== Arabidopsis thaliana PsbP domain-containing protein 1, chloroplastic (PPD1) ==

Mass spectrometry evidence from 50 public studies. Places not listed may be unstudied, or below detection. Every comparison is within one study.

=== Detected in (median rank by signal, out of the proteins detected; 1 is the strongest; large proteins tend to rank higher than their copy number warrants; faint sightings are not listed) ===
- dry seed  #380 of 2800 (1 study)
- leaf  #820 of 2700 (12 studies, middle half 750 to 950)
- seedling (Arabidopsis thaliana with Actinacidiphila bryophytorum)  #860 of 2400 (1 study)
- seedling (Arabidopsis thaliana with Actinacidiphila cocklensis)  #930 of 2400 (1 study)
- seedling  #1400 of 4300 (17 studies, middle half 1100 to 2100)
- leaf epidermis  #1300 of 3700 (1 study)
- rosette  #1400 of 3800 (3 studies, 960 to 1500)
- leaf epidermis (Arabidopsis thaliana with Fusarium graminearum)  #1400 of 3600 (1 study)
- shoot  #1500 of 4100 (4 studies, 990 to 2700)
- whole plant  #2000 of 4600 (5 studies, 1300 to 2700)
- seed  #4200 of 7800 (1 study)

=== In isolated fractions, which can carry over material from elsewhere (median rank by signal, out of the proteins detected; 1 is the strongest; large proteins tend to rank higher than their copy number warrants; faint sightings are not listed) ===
- shoot, thylakoids  #290 of 2600 (1 study)
- leaf, thylakoid membranes  #290 of 1100 (3 studies, 240 to 560)
- chloroplasts  #550 of 3700 (1 study)
- leaf, chloroplasts  #370 of 1400 (1 study)
- seed, polysomes  #1700 of 6400 (1 study)

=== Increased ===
- 24 h white light vs 0 h (etiolated) [whole seedlings of Arabidopsis thaliana Col-0 grown 3 days in the dark]: 3.5× (n=3)
- 48 h white light vs 0 h (etiolated) [whole seedlings of Arabidopsis thaliana Col-0 grown 3 days in the dark]: 4.2× (n=3)
- 72 h white light vs 0 h (etiolated) [whole seedlings of Arabidopsis thaliana Col-0 grown 3 days in the dark]: 5.7× (n=3)
- 96 h white light vs 0 h (etiolated) [whole seedlings of Arabidopsis thaliana Col-0 grown 3 days in the dark]: 5.8× (n=3)

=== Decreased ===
- cold acclimation vs non-acclimated [apoplastic cell wall-associated proteins extracted with CaCl2 from rosettes of Arabidopsis thaliana accession Col-0]: 2.7× (n=4)
- imbibed (48 h) vs after-ripened seeds, monosomal fraction [seeds of Arabidopsis thaliana accession Cvi-0]: 5× (n=3)
- gun1-101 clpc1 double mutant (20 days) vs wild type (11 days) [seedlings of Arabidopsis thaliana Col-0]: 1.8× (n=3)
- proUBQ10::sfGFP-MfnG (OMY-producing) vs wild type [shoots of 14-day-old Arabidopsis thaliana seedlings grown on MS Gelzan plates]: 1.5× (n=3)
- carbon starvation vs control with carbon [Arabidopsis thaliana Col-0 plants]: 2.7× (n=4)
- carbon starvation vs control with carbon, in atg5 knockout [Arabidopsis thaliana plants]: 12× (n=4)
- nitrogen starvation vs control with nitrogen, in atg5 knockout [Arabidopsis thaliana plants]: 1.5× (n=4)
- carbon starvation vs control with carbon, in atg7 knockout [Arabidopsis thaliana plants]: 26× (n=4)
- carbon starvation vs control with carbon, in atg8 nine-gene mutant [Arabidopsis thaliana plants]: 7.3× (n=4)